# Sus scrofa HMGN5 – High mobility group nucleosome-binding domain-containing protein 5

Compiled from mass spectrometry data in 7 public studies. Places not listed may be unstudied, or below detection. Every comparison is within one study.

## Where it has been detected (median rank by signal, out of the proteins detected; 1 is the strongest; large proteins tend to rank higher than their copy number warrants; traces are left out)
  endometrium	no. 690 of 5100 (1 study)
  pancreas	no. 1500 of 6500 (2 studies, 1000 to 2100)
  duodenum	no. 1600 of 3500 (1 study)
  pancreatic ductal organoids	no. 2600 of 8300 (1 study)
  jejunum	no. 1800 of 3500 (1 study)
  ileum	no. 1800 of 3300 (1 study)
  proximal colon	no. 1900 of 3500 (1 study)
  lung	no. 2600 of 4600 (1 study)
  lung	no. 4200 of 6100 (1 study)